Title: ctsa-4.1 Serine carboxypeptidase ctsa-4.1 in Caenorhabditis elegans

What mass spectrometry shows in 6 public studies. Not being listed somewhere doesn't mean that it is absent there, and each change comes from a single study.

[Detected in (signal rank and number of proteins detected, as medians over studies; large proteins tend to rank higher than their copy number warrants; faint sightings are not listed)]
  whole organism [rank 1500 of 2800 (2 studies, 430 to 2600)]
  intestine [rank 1500 of 2100 (1 study)]
  whole body [rank 2900 of 5100 (3 studies, 2200 to 3500)]
  young adult [rank 3200 of 4900 (1 study)]

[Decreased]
  day 15 vs day 1 of adulthood, wild type — whole adult C. elegans worms — 2.7x (n=4)

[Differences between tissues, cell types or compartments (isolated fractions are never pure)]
  gonad vs intestine, single-worm tissue — Caenorhabditis elegans — quantified only in intestine, 1 worm (n=6)
  gonad vs intestine, tissue pooled from five worms — Caenorhabditis elegans — quantified only in intestine, 5 worms (n=4)